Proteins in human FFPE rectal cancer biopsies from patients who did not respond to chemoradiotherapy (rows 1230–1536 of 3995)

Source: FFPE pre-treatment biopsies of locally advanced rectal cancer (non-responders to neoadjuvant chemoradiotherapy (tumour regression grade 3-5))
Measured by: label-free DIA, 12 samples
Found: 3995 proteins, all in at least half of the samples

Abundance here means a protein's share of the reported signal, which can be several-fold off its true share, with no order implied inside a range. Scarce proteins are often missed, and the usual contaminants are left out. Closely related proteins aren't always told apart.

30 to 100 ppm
Alanine--tRNA ligase, cytoplasmic (AARS1)
ATP-binding cassette sub-family E member 1 (ABCE1)
Acetyl-CoA acetyltransferase, cytosolic (ACAT2)
Low molecular weight phosphotyrosine protein phosphatase (ACP1)
Actin, cytoplasmic 1 (ACTB)
Actin-like protein 6A (ACTL6A)
Alpha-centractin (ACTR1A)
Aminoacylase-1 (ACY1)
Adhesion G protein-coupled receptor E5 (ADGRE5)
ADP-ribosylhydrolase ARH3 (ADPRS)
Adenylosuccinate lyase (ADSL)
Guanidino acid hydrolase, mitochondrial (AGMAT)
Adenosylhomocysteinase 3 (AHCYL2)
Aldo-keto reductase family 1 member B10 (AKR1B10)
Succinate-semialdehyde dehydrogenase, mitochondrial (ALDH5A1)
Fructose-bisphosphate aldolase C (ALDOC)
Arachidonate 5-lipoxygenase-activating protein (ALOX5AP)
AP-2 complex subunit mu (AP2M1)
Apolipoprotein A-IV (APOA4)
MICOS complex subunit MIC26 (APOO)
Coatomer subunit delta (ARCN1)
ADP-ribosylation factor-like protein 3 (ARL3)
Probable bifunctional dTTP/UTP pyrophosphatase/methyltransferase protein (ASMTL)
ATPase family AAA domain-containing protein 3A (ATAD3A)
V-type proton ATPase subunit d 1 (ATP6V0D1)
V-type proton ATPase subunit B, brain isoform (ATP6V1B2)
BET1-like protein (BET1L)
Bleomycin hydrolase (BLMH)
Bisphosphoglycerate mutase (BPGM)
eIF5-mimic protein 2 (BZW1)
UPF0696 protein C11orf68 (C11orf68)
UPF0598 protein C8orf82 (C8orf82)
Complement component C9 (C9)
Cullin-associated NEDD8-dissociated protein 1 (CAND1)
Soluble calcium-activated nucleotidase 1 (CANT1)
Calcium-regulated heat-stable protein 1 (CARHSP1)
Caspase-3 (CASP3)
Caspase-8 (CASP8)
3-oxoacyl-[acyl-carrier-protein] reductase (CBR4)
Coiled-coil domain-containing protein 124 (CCDC124)
Monocyte differentiation antigen CD14 (CD14)
HLA class II histocompatibility antigen gamma chain (CD74)
Protein CDV3 homolog (CDV3)
Charged multivesicular body protein 2a (CHMP2A)
Calponin-2 (CNN2)
Protein canopy homolog 2 (CNPY2)
Bifunctional coenzyme A synthase (COASY)
Collagen alpha-1(IV) chain (COL4A1)
Coatomer subunit zeta-1 (COPZ1)
Cytochrome c oxidase subunit 7B, mitochondrial (COX7B)
Ceruloplasmin (CP)
Copine-3 (CPNE3)
Cleavage and polyadenylation specificity factor subunit 7 (CPSF7)
Carnitine O-palmitoyltransferase 1, liver isoform (CPT1A)
Cartilage-associated protein (CRTAP)
Lambda-crystallin homolog (CRYL1)
Cleavage stimulation factor subunit 2 (CSTF2)
Catenin delta-1 (CTNND1)
NADH-cytochrome b5 reductase 1 (CYB5R1)
Cytochrome P450 2S1 (CYP2S1)
Acyl-CoA-binding protein (DBI)
Dynactin subunit 3 (DCTN3)
DNA damage-binding protein 1 (DDB1)
Deoxyribose-phosphate aldolase (DERA)
ATP-dependent RNA helicase DHX15 (DHX15)
Dihydrolipoyllysine-residue acetyltransferase component of pyruvate dehydrogenase complex, mitochondrial (DLAT)
DnaJ homolog subfamily A member 2 (DNAJA2)
DnaJ homolog subfamily A member 3, mitochondrial (DNAJA3)
Mitochondrial import inner membrane translocase subunit TIM14 (DNAJC19)
Desmoplakin (DSP)
Deoxyuridine 5'-triphosphate nucleotidohydrolase, mitochondrial (DUT)
Cytoplasmic dynein 1 heavy chain 1 (DYNC1H1)
Dynein light chain 2, cytoplasmic (DYNLL2)
Endothelial differentiation-related factor 1 (EDF1)
EGF-containing fibulin-like extracellular matrix protein 1 (EFEMP1)
Eukaryotic translation initiation factor 3 subunit A (EIF3A)
Eukaryotic translation initiation factor 3 subunit B (EIF3B)
Eukaryotic translation initiation factor 3 subunit C (EIF3C)
Eukaryotic translation initiation factor 3 subunit M (EIF3M)
Eukaryotic translation initiation factor 5 (EIF5)
EMILIN-1 (EMILIN1)
Band 4.1-like protein 2 (EPB41L2)
Epiplakin (EPPK1)
Endoplasmic reticulum aminopeptidase 1 (ERAP1)
Ergosterol biosynthetic protein 28 homolog (ERG28)
Endoplasmic reticulum-Golgi intermediate compartment protein 1 (ERGIC1)
Extended synaptotagmin-1 (ESYT1)
Junctional adhesion molecule A (F11R)
Coagulation factor XIII A chain (F13A1)
FAS-associated factor 2 (FAF2)
Fibulin-1 (FBLN1)
Fibulin-5 (FBLN5)
Fructose-1,6-bisphosphatase 1 (FBP1)
Fermitin family homolog 3 (FERMT3)
Peptidyl-prolyl cis-trans isomerase FKBP9 (FKBP9)
Filamin-C (FLNC)
Fascin (FSCN1)
FUN14 domain-containing protein 2 (FUNDC2)
UDP-glucose 4-epimerase (GALE)
Galactokinase (GALK1)
Lysosomal acid glucosylceramidase (GBA1)
Rab GDP dissociation inhibitor alpha (GDI1)
Elongation factor G, mitochondrial (GFM1)
Glutathione hydrolase 5 proenzyme (GGT5)
GTPase IMAP family member 4 (GIMAP4)
PDZ domain-containing protein GIPC1 (GIPC1)
Alpha-galactosidase A (GLA)
Mannose-1-phosphate guanylyltransferase regulatory subunit alpha (GMPPA)
GMP reductase 2 (GMPR2)
GMP synthase [glutamine-hydrolyzing] (GMPS)
Guanine nucleotide-binding protein G(i) subunit alpha-3 (GNAI3)
Guanine nucleotide-binding protein G(s) subunit alpha isoforms short (GNAS)
Guanine nucleotide-binding protein G(I)/G(S)/G(T) subunit beta-2 (GNB2/GNB4)
Glucosamine-6-phosphate deaminase 1 (GNPDA1)
Golgi reassembly-stacking protein 2 (GORASP2)
Glycerol-3-phosphate dehydrogenase 1-like protein (GPD1L)
Glutathione peroxidase 3 (GPX3)
Phospholipid hydroperoxide glutathione peroxidase GPX4 (GPX4)
Eukaryotic peptide chain release factor GTP-binding subunit ERF3A (GSPT1)
Histone H2B type 1-A (H2BC1)
Hydroxyacylglutathione hydrolase, mitochondrial (HAGH)
Heme-binding protein 1 (HEBP1)
Heme-binding protein 2 (HEBP2)
3-hydroxyisobutyrate dehydrogenase, mitochondrial (HIBADH)
Hexokinase-2 (HK2)
HLA class II histocompatibility antigen, DQ beta 1 chain (HLA-DQB1)
High mobility group protein B2 (HMGB2)
Heterogeneous nuclear ribonucleoprotein U-like protein 1 (HNRNPUL1)
Hypoxanthine-guanine phosphoribosyltransferase (HPRT1)
Hydroxysteroid dehydrogenase-like protein 2 (HSDL2)
Heat shock 70 kDa protein 4 (HSPA4)
Heat shock protein beta-6 (HSPB6)
Isoamyl acetate-hydrolyzing esterase 1 homolog (IAH1)
Interferon-induced transmembrane protein 3 (IFITM3)
Insulin-like growth factor 2 mRNA-binding protein 2 (IGF2BP2)
Immunoglobulin heavy constant gamma 3 (IGHG3)
Immunoglobulin heavy variable 3-74 (IGHV3-74)
Isochorismatase domain-containing protein 2 (ISOC2)
Integrin alpha-6 (ITGA6)
Junction plakoglobin (JUP)
Lysine--tRNA ligase (KARS1)
KH domain-containing, RNA-binding, signal transduction-associated protein 3 (KHDRBS3/KHDRBS1)
Glutathione S-transferase LANCL1 (LANCL1)
Lysophospholipid acyltransferase LPCAT4 (LPCAT4)
U6 snRNA-associated Sm-like protein LSm2 (LSM2)
Acyl-protein thioesterase 2 (LYPLA2)
LYR motif-containing protein 4 (LYRM4)
Mitotic spindle assembly checkpoint protein MAD2A (MAD2L1)
Protein mago nashi homolog 2 (MAGOHB)
Microtubule-associated protein 1 light chain 3 beta 2 (MAP1LC3B2/MAP1LC3B)
Myristoylated alanine-rich C-kinase substrate (MARCKS)
Methylcrotonoyl-CoA carboxylase beta chain, mitochondrial (MCCC2)
Myeloid cell nuclear differentiation antigen (MNDA)
Large ribosomal subunit protein uL11m (MRPL11)
Large ribosomal subunit protein uL18m (MRPL18)
Large ribosomal subunit protein bL20m (MRPL20)
Large ribosomal subunit protein bL27m (MRPL27)
Large ribosomal subunit protein mL41 (MRPL41)
Large ribosomal subunit protein mL45 (MRPL45)
Large ribosomal subunit protein mL53 (MRPL53)
Small ribosomal subunit protein uS17m (MRPS17)
Small ribosomal subunit protein mS26 (MRPS26)
Small ribosomal subunit protein uS5m (MRPS5)
Small ribosomal subunit protein uS7m (MRPS7)
Diphosphomevalonate decarboxylase (MVD)
MYG1 exonuclease (MYG1)
Myosin-11 (MYH11)
N-acylethanolamine-hydrolyzing acid amidase (NAAA)
Alpha-N-acetylgalactosaminidase (NAGA)
NADH dehydrogenase [ubiquinone] 1 alpha subcomplex subunit 2 (NDUFA2)
NADH dehydrogenase [ubiquinone] 1 alpha subcomplex subunit 3 (NDUFA3)
NADH dehydrogenase [ubiquinone] 1 alpha subcomplex subunit 5 (NDUFA5)
NADH dehydrogenase [ubiquinone] 1 beta subcomplex subunit 11, mitochondrial (NDUFB11)
NADH dehydrogenase [ubiquinone] 1 beta subcomplex subunit 5, mitochondrial (NDUFB5)
NADH dehydrogenase [ubiquinone] 1 beta subcomplex subunit 7 (NDUFB7)
NADH dehydrogenase [ubiquinone] 1 beta subcomplex subunit 9 (NDUFB9)
NADH dehydrogenase [ubiquinone] iron-sulfur protein 8, mitochondrial (NDUFS8)
Nidogen-2 (NID2)
Protein NipSnap homolog 1 (NIPSNAP1)
Protein NipSnap homolog 3A (NIPSNAP3A)
Deaminated glutathione amidase (NIT1)
Nicotinamide N-methyltransferase (NNMT)
NPC intracellular cholesterol transporter 2 (NPC2)
Cancer-related nucleoside-triphosphatase (NTPCR)
Iron-sulfur cluster transfer protein NUBPL (NUBPL)
Acyl-coenzyme A diphosphatase NUDT19 (NUDT19)
Diphosphoinositol polyphosphate phosphohydrolase 2 (NUDT4)
ADP-sugar pyrophosphatase (NUDT5)
OCIA domain-containing protein 1 (OCIAD1)
2-oxoglutarate dehydrogenase complex component E1 (OGDH)
Olfactomedin-4 (OLFM4)
Serine/threonine-protein kinase OSR1 (OXSR1)
Immunoglobulin gamma-1 heavy chain (P0DOX5)
Palladin (PALLD)
Protein PAXX (PAXX)
Programmed cell death 6-interacting protein (PDCD6IP)
PDZ and LIM domain protein 7 (PDLIM7)
ATP-dependent 6-phosphofructokinase, liver type (PFKL)
Profilin-2 (PFN2)
Phosphoacetylglucosamine mutase (PGM3)
Glycerol-3-phosphate phosphatase (PGP)
Phosphatidylinositol-binding clathrin assembly protein (PICALM)
Peptidyl-prolyl cis-trans isomerase NIMA-interacting 1 (PIN1)
PITH domain-containing protein 1 (PITHD1)
Plakophilin-3 (PKP3)
Plasminogen receptor (KT) (PLGRKT)
Pyridoxal phosphate homeostasis protein (PLPBP)
Plastin-1 (PLS1)
Phosphomannomutase 2 (PMM2)
Polyribonucleotide nucleotidyltransferase 1, mitochondrial (PNPT1)
GDP-fucose protein O-fucosyltransferase 1 (POFUT1)
DNA polymerase delta catalytic subunit (POLD1)
DNA-directed RNA polymerases I, II, and III subunit RPABC1 (POLR2E)
NADPH--cytochrome P450 reductase (POR)
Peptidyl-prolyl cis-trans isomerase-like 1 (PPIL1)
Protein phosphatase methylesterase 1 (PPME1)
Serine/threonine-protein phosphatase 2A catalytic subunit beta isoform (PPP2CB/PPP2CA)
Protein phosphatase 3 catalytic subunit alpha (PPP3CA)
Protein arginine N-methyltransferase 5 (PRMT5)
Endothelial protein C receptor (PROCR)
Pre-mRNA-processing factor 19 (PRPF19)
26S proteasome regulatory subunit 7 (PSMC2)
26S proteasome non-ATPase regulatory subunit 12 (PSMD12)
26S proteasome non-ATPase regulatory subunit 13 (PSMD13)
26S proteasome non-ATPase regulatory subunit 3 (PSMD3)
26S proteasome non-ATPase regulatory subunit 4 (PSMD4)
Prostaglandin E synthase 2 (PTGES2)
Prostaglandin F2 receptor negative regulator (PTGFRN)
Receptor-type tyrosine-protein phosphatase F (PTPRF)
Poly(U)-binding-splicing factor PUF60 (PUF60)
Sulfhydryl oxidase 1 (QSOX1)
Ras-related protein Rab-31 (RAB31/RAB22A)
Ras-related protein Rab-32 (RAB32)
Ras-related protein Rab-3D (RAB3D)
Ras-related protein Rab-8A (RAB8A)
Ras-related protein Rab-9A (RAB9A)
Ras-related protein Ral-A (RALA)
Ras-related protein Rap-2b (RAP2B)
RNA-binding protein 39 (RBM39)
RNA-binding protein 8A (RBM8A)
Retinol dehydrogenase 13 (RDH13)
ATP-dependent DNA helicase Q1 (RECQL)
Oligoribonuclease, mitochondrial (REXO2)
2-iminobutanoate/2-iminopropanoate deaminase (RIDA)
Ribonuclease T2 (RNASET2)
Protein XRP2 (RP2)
Ribose-5-phosphate isomerase (RPIA)
Ribosomal protein eS27-like (RPS27L)
Ribosomal protein S6 kinase alpha-3 (RPS6KA3)
Ribosomal L1 domain-containing protein 1 (RSL1D1)
Reticulon-4 (RTN4)
Protein S100-A12 (S100A12)
Protein S100-A14 (S100A14)
Deoxynucleoside triphosphate triphosphohydrolase SAMHD1 (SAMHD1)
Protein transport protein Sec23A (SEC23A)
Protein transport protein Sec23B (SEC23B)
Protein transport protein Sec31A (SEC31A)
Septin-11 (SEPTIN11)
Septin-7 (SEPTIN7)
Serpin B5 (SERPINB5)
Serpin B9 (SERPINB9)
Splicing factor 3B subunit 4 (SF3B4)
N-sulphoglucosamine sulphohydrolase (SGSH)
Endophilin-B1 (SH3GLB1)
SLC35A4 upstream open reading frame protein (SLC35A4)
U5 small nuclear ribonucleoprotein 40 kDa protein (SNRNP40)
Signal recognition particle subunit SRP68 (SRP68)
Signal recognition particle subunit SRP72 (SRP72)
Serine/arginine-rich splicing factor 10 (SRSF10)
Serine/arginine-rich splicing factor 4 (SRSF4/SRSF6)
Lupus La protein (SSB)
Signal transducer and activator of transcription 1-alpha/beta (STAT1)
Stress-induced-phosphoprotein 1 (STIP1)
Sulfotransferase 1B1 (SULT1B1)
SUN domain-containing protein 2 (SUN2)
Transcription elongation factor SPT4 (SUPT4H1)
Surfeit locus protein 1 (SURF1)
TATA-binding protein-associated factor 2N (TAF15)
Thrombospondin-1 (THBS1)
Protein THEM6 (THEM6)
Mitochondrial import inner membrane translocase subunit TIM50 (TIMM50)
Metalloproteinase inhibitor 1 (TIMP1)
Triokinase/FMN cyclase (TKFC)
Thiol S-methyltransferase TMT1A (TMT1A)
Tenascin (TNC)
Mitochondrial import receptor subunit TOM34 (TOMM34)
Trafficking protein particle complex subunit 4 (TRAPPC4)
Trafficking protein particle complex subunit 5 (TRAPPC5)
Transcription intermediary factor 1-beta (TRIM28)
Translin-associated protein X (TSNAX)
Thiosulfate:glutathione sulfurtransferase (TSTD1)
Tubulin beta-2A chain (TUBB2A/TUBB2B)
Tubulin gamma-1 chain (TUBG1)
Twinfilin-1 (TWF1)
SUMO-activating enzyme subunit 2 (UBA2)
NEDD8-conjugating enzyme Ubc12 (UBE2M)
Ubiquilin-4 (UBQLN4/UBQLN1)
Ubiquitin recognition factor in ER-associated degradation protein 1 (UFD1)
E3 UFM1-protein ligase 1 (UFL1)
UDP-glucose:glycoprotein glucosyltransferase 1 (UGGT1)
Regulator of nonsense transcripts 1 (UPF1)
Cytochrome b-c1 complex subunit 6, mitochondrial (UQCRH)
General vesicular transport factor p115 (USO1)
Ubiquitin carboxyl-terminal hydrolase 10 (USP10)
Ubiquitin carboxyl-terminal hydrolase 5 (USP5)
Valine--tRNA ligase (VARS1)
Vacuolar protein sorting-associated protein 29 (VPS29)